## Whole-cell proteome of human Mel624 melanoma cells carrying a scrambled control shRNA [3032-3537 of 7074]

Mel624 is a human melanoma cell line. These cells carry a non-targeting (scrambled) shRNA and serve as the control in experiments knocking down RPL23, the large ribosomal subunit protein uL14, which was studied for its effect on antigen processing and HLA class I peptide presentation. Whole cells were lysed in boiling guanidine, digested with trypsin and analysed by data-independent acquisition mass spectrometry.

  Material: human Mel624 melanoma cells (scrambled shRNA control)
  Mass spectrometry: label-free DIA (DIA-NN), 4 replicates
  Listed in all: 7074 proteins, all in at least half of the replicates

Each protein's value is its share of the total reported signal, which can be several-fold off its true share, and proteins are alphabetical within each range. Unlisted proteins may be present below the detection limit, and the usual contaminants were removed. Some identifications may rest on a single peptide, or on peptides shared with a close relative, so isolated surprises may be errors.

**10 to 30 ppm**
symbol	protein id
AASDHPPT	Q9NRN7
ABHD16A	O95870
ACAD10	Q6JQN1
ACBD3	Q9H3P7
ACOT8	O14734
ADAM17	P78536
ADAM9	Q13443
ADAMTS4	O75173
AFG1L	Q8WV93
AGAP3	Q96P47
AGFG1	P52594
ALDH16A1	Q8IZ83
ALG12	Q9BV10
ALX4	Q9H161
AMPD2	Q01433
ANAPC7	Q9UJX3
ANKRD17/ANKHD1	O75179
ANKRD35	Q8N283
ANO6	Q4KMQ2
ANXA7	P20073
AP1G1	O43747
AP3D1	O14617
AP3S1	Q92572
AP3S2	P59780
APP	P05067
ARFGAP1	Q8N6T3
ARFGAP2	Q8N6H7
ARHGEF17	Q96PE2
ARID2	Q68CP9
ARID3B	Q8IVW6
ARL3	P36405
ARPP19	P56211
ARV1	Q9H2C2
ASCC3	Q8N3C0
ATF7IP	Q6VMQ6
BABAM1	Q9NWV8
BACC1	Q8IXM2
BAK1	Q16611
BBX	Q8WY36
BCCIP	Q9P287
BCHE	P06276
BET1L	Q9NYM9
BICD2	Q8TD16
BMI1/PCGF2	P35226
BTAF1	O14981
BTF3L4	Q96K17
BUD13	Q9BRD0
C19orf25	Q9UFG5
C1orf174	Q8IYL3
C6orf120	Q7Z4R8
C8orf33	Q9H7E9
CAAP1	Q9H8G2
CACNA2D1	P54289
CAPN2	P17655
CCDC22	O60826
CCDC50	Q8IVM0
CCDC71L	Q8N9Z2
CCNT1	O60563
CD58	P19256
CDC42SE2	Q9NRR3
CDK16	Q00536
CDYL	Q9Y232
CEMIP2	Q9UHN6
CENPC	Q03188
CEP135	Q66GS9
CERS5	Q8N5B7
CGN	Q9P2M7
CHCHD5	Q9BSY4
CHCHD6	Q9BRQ6
CHD7	Q9P2D1
CHMP1A	Q9HD42
CHST14	Q8NCH0
CIAO2A	Q9H5X1
CIAO2B	Q9Y3D0
CISD3	P0C7P0
CLASP2	O75122
CLIP1	P30622
CLNS1A	P54105
CLUH	O75153
CNNM3	Q8NE01
CNOT10	Q9H9A5
CNOT3	O75175
COA4	Q9NYJ1
COG5	Q9UP83
COPE	O14579
COPS3	Q9UNS2
COQ8B	Q96D53
CORO1A/CORO1C	P31146
COX16	Q9P0S2
COX19	Q49B96
CPNE1	Q99829
CPVL	Q9H3G5
CST3	P01034
CTAG1A	P78358
CTSV/CTSL	O60911
CUL1	Q13616
CUL4B	Q13620
CZIB	Q9NWV4
DCPS	Q96C86
DCTPP1	Q9H773
DDX41	Q9UJV9
DENR	O43583
DFFA	O00273
DHPS	P49366
DHRS4L2/DHRS4	Q6PKH6
DHRS7B	Q6IAN0
DHX16	O60231
DHX57/DHX36	Q6P158
DHX8	Q14562
DNAJB12	Q9NXW2
DNAJC15	Q9Y5T4
DNM3	Q9UQ16
DPP3	Q9NY33
DPY19L1	Q2PZI1
DST	Q03001
DTD1	Q8TEA8
DYNC1LI1	Q9Y6G9
ECPAS	Q5VYK3
EDNRB	P24530
EFHD2	Q96C19
EHD4	Q9H223
EHMT1	Q9H9B1
EHMT2	Q96KQ7
EIF2B4	Q9UI10
EIF4EBP1	Q13541
ELF1	P32519
ELOVL1	Q9BW60
ENAH	Q8N8S7
ENTPD1	P49961
EPS15	P42566
ERCC3	P19447
ERGIC3	Q9Y282
ERLEC1	Q96DZ1
ERVK-19/ERVK-25/ERVK-9/…	O71037
ETV6	P41212
EXD2	Q9NVH0
EXOC4	Q96A65
EZH2/EZH1	Q15910
FABP5	Q01469
FAM120A	Q9NZB2
FANCI	Q9NVI1
FASTKD2	Q9NYY8
FMR1	Q06787
FXYD3	Q14802
FYCO1	Q9BQS8
GALNT7	Q86SF2
GATC	O43716
GDE1	Q9NZC3
GFOD1	Q9NXC2
GGCX	P38435
GID8	Q9NWU2
GIT1	Q9Y2X7
GLIPR2	Q9H4G4
GLUL	P15104
GMFB	P60983
GMPPB	Q9Y5P6
GNL1	P36915
GNPDA1	P46926
GOPC	Q9HD26
GOSR1	O95249
GOSR2	O14653
GPKOW	Q92917
GPS2	Q13227
GSPT2	Q8IYD1
GSTM3	P21266
GTPBP10	A4D1E9
GTPBP3	Q969Y2
GUK1	Q16774
H2BC3/H2BC15	P33778
H6PD	O95479
HBS1L	Q9Y450
HNMT	P50135
HPRT1	P00492
HRAS	P01112
HS1BP3	Q53T59
HS2ST1	Q7LGA3
IMPACT	Q9P2X3
INF2	Q27J81
INTS1	Q8N201
INTS10	Q9NVR2
INTS12	Q96CB8
INTS2	Q9H0H0
INTS4	Q96HW7
INTS5	Q6P9B9
IPO4	Q8TEX9
ISCA2	Q86U28
ITGA6	P23229
ITGB8	P26012
ITPA	Q9BY32
ITPK1	Q13572
ITPR1	Q14643
ITPRIP	Q8IWB1
IVNS1ABP	Q9Y6Y0
JPT1	Q9UK76
JTB	O76095
KAT8	Q9H7Z6
KBTBD2	Q8IY47
KCNQ5	Q9NR82
KDM1A	O60341
KIAA2013	Q8IYS2
KIDINS220	Q9ULH0
KIF2C	Q99661
KIF5B	P33176
KIF5C/KIF5B	O60282
KIN	O60870
KIRREL1	Q96J84
KMT2B	Q9UMN6
KPNA4	O00629
L2HGDH	Q9H9P8
LENG8	Q96PV6
LMAN2L	Q9H0V9
LMCD1	Q9NZU5
LRCH1	Q9Y2L9
LRMDA	Q9H2I8
LRP1	Q07954
LRRC8A	Q8IWT6
LRRFIP1	Q32MZ4
LRRFIP2	Q9Y608
LRRK1	Q38SD2
LSM1	O15116
LSS	P48449
LTA4H	P09960
LUZP1	Q86V48
LYRM1	O43325
LYRM4	Q9HD34
MAP2K1	Q02750
MAP2K4	P45985
MAP4K4	O95819
MCRIP1	C9JLW8
MCU	Q8NE86
MED12	Q93074
MED20	Q9H944
MED24	O75448
MED28	Q9H204
MED30	Q96HR3
MED8	Q96G25
MEGF8	Q7Z7M0
METAP2	P50579
MFGE8	Q08431
MFN1	Q8IWA4
MGME1	Q9BQP7
MID1	O15344
MIDEAS	Q6PJG2
MIEN1	Q9BRT3
MINPP1	Q9UNW1
MIXL1	Q9H2W2
MMAB	Q96EY8
MMP3	P08254
MPG	P29372
MPP1	Q00013
MPV17L2	Q567V2
MPZ	P25189
MRM1	Q6IN84
MTA3	Q9BTC8
MTERF4	Q7Z6M4
MTHFS	P49914
MTPAP	Q9NVV4
MUL1	Q969V5
MVP	Q14764
MYG1	Q9HB07
MYH14	Q7Z406
NAGK	Q9UJ70
NAV2	Q8IVL1
NBL1	P41271
NCAM1	P13591
NCAPD2	Q15021
NCKAP1	Q9Y2A7
NCS1	P62166
NELFA	Q9H3P2
NELFE	P18615
NEMF	O60524
NFIB/NFIC/NFIA	O00712
NFYB	P25208
NFYC	Q13952
NIT1	Q86X76
NME3	Q13232
NOL12	Q9UGY1
NOL9	Q5SY16
NOP9	Q86U38
NR2C2	P49116
NRF1	Q16656
NSL1	Q96IY1
NSMCE4A	Q9NXX6
NSRP1	Q9H0G5
NTPCR	Q9BSD7
NUDCD2	Q8WVJ2
NUP188	Q5SRE5
NUP43	Q8NFH3
OSBPL1A	Q9BXW6
OVCA2	Q8WZ82
OXNAD1	Q96HP4
OXSM	Q9NWU1
PAAF1	Q9BRP4
PACSIN3	Q9UKS6
PARS2	Q7L3T8
PATL1	Q86TB9
PATZ1	Q9HBE1
PBK	Q96KB5
PCYOX1	Q9UHG3
PDCD4	Q53EL6
PDK3	Q15120
PDXP	Q96GD0
PEA15	Q15121
PEX3	P56589
PFKL	P17858
PGP	A6NDG6
PHF10	Q8WUB8
PHF3	Q92576
PIGBOS1	A0A0B4J2F0
PIN1	Q13526
PIP4P1	Q86T03
PIP5K1A	Q99755
PITPNB	P48739
PLBD2	Q8NHP8
PLEKHA4	Q9H4M7
PLEKHF2	Q9H8W4
PLK1	P53350
PLOD2	O00469
PNKP	Q96T60
PNPO	Q9NVS9
POGLUT1	Q8NBL1
POLR2H	P52434
PPAT	Q06203
PPDPF	Q9H3Y8
PPID	Q08752
PPIL3	Q9H2H8
PPIL4	Q8WUA2
PRKAA1	Q13131
PRKRIP1	Q9H875
PRRC1	Q96M27
PSMD5	Q16401
PSMD9	O00233
PSME2	Q9UL46
PSME4	Q14997
PSMF1	Q92530
PSPH	P78330
PTDSS1	P48651
PTPN23	Q9H3S7
PTPRF	P10586
RAB23	Q9ULC3
RAB31/RAB22A	Q13636
RAB33A	Q14088
RACGAP1	Q9H0H5
RAD18	Q9NS91
RANBP9	Q96S59
RBM12	Q9NTZ6
RBM27	Q9P2N5
RCC1L	Q96I51
RCOR3/RCOR1	Q9P2K3
RECQL5	O94762
REEP4	Q9H6H4
RELA	Q04206
RELCH	Q9P260
RER1	O15258
RETREG2	Q8NC44
RFC1	P35251
RFT1	Q96AA3
RFX1	P22670
RFX5	P48382
RHOB	P62745
RNF13	O43567
RNF17	Q9BXT8
RNPC3	Q96LT9
RPA2	P15927
RPAP3	Q9H6T3
RPP25	Q9BUL9
RPRD1A	Q96P16
RPRD2	Q5VT52
RRAGC	Q9HB90
RTCA	O00442
RUFY1	Q96T51
RUNX1	Q01196
S100A16	Q96FQ6
SCAF11	Q99590
SCAF8	Q9UPN6
SCAMP1	O15126
SCD5	Q86SK9
SCFD2	Q8WU76
SDHAF3	Q9NRP4
SEC23IP	Q9Y6Y8
SEPTIN8	Q92599
SERPINF1	P36955
SIGMAR1	Q99720
SLC25A29	Q8N8R3
SLC2A3	P11169
SLC43A3	Q8NBI5
SLC5A3	P53794
SLCO3A1	Q9UIG8
SLMAP	Q14BN4
SLX4IP	Q5VYV7
SLX9	Q9NSI2
SMC6	Q96SB8
SMIM12	Q96EX1
SMIM8	Q96KF7
SNX12	Q9UMY4
SNX6	Q9UNH7
SPATS2	Q86XZ4
SPIRE1	Q08AE8
SPRED2	Q7Z698
SRC	P12931
SRP19	P09132
SRPK1	Q96SB4
SRPK2	P78362
SSU72	Q9NP77
STIM1	Q13586
STK24	Q9Y6E0
STK25/STK26	O00506
STX17	P56962
STXBP3	O00186
STXBP5	Q5T5C0
SUGT1	Q9Y2Z0
SUMO2	P61956
SURF1	Q15526
SUZ12	Q15022
SYF2	O95926
SYNM	O15061
TAF10	Q12962
TAF4	O00268
TAF5	Q15542
TAF9/TAF9B	Q16594
TAMM41	Q96BW9
TANC1	Q9C0D5
TBC1D10A	Q9BXI6
TBC1D15	Q8TC07
TBP	P20226
TENT4B	Q8NDF8
TERF2IP	Q9NYB0
TES	Q9UGI8
TEX10	Q9NXF1
TEX2	Q8IWB9
THYN1	Q9P016
TIMM10B	Q9Y5J6
TIMM8A	O60220
TIPRL	O75663
TM9SF3	Q9HD45
TMA16	Q96EY4
TMED3	Q9Y3Q3
TMEM106B	Q9NUM4
TMEM126B	Q8IUX1
TMEM179B	Q7Z7N9
TMEM223	A0PJW6
TMEM237	Q96Q45
TMEM242	Q9NWH2
TMX4	Q9H1E5
TOX4	O94842
TREX1	Q9NSU2
TRIAP1	O43715
TRIM25	Q14258
TRIM27	P14373
TRIP11	Q15643
TRIP13	Q15645
TRIP4	Q15650
TRIQK	Q629K1
TRMU	O75648
TRPT1	Q86TN4
TSEN34	Q9BSV6
TSG101	Q99816
TSNAX	Q99598
TUBB2B	Q9BVA1
TUBB6	Q9BUF5
TXLNA	P40222
TXNRD1	Q16881
UBE2A	P49459
UBE2O	Q9C0C9
UBE3A	Q05086
UBE4B	O95155
UBL4A	P11441
UBR5	O95071
UCHL3	P15374
UFC1	Q9Y3C8
UGP2	Q16851
USF1	P22415
USP3	Q9Y6I4
USP8	P40818
UVRAG	Q9P2Y5
VAC14	Q08AM6
VARS2	Q5ST30
VBP1	P61758
VIRMA	Q69YN4
VMA22	Q96NT0
VPS11	Q9H270
VPS13C	Q709C8
VPS37B	Q9H9H4
VPS39	Q96JC1
VPS4A	Q9UN37
WAPL	Q7Z5K2
WASH3P/WASH2P	C4AMC7
WASHC2A	Q641Q2
WDR91	A4D1P6
WFS1	O76024
WRNIP1	Q96S55
XPO5	Q9HAV4
XXYLT1	Q8NBI6
YIF1B	Q5BJH7
ZC3HC1	Q86WB0
ZCCHC3	Q9NUD5
ZCCHC9	Q8N567
ZDHHC5	Q9C0B5
ZMYM2	Q9UBW7
ZNF274	Q96GC6
ZNF384	Q8TF68
ZNF428	Q96B54
ZNF574	Q6ZN55
ZNF593	O00488
ZNF830	Q96NB3
ZNRD2	O60232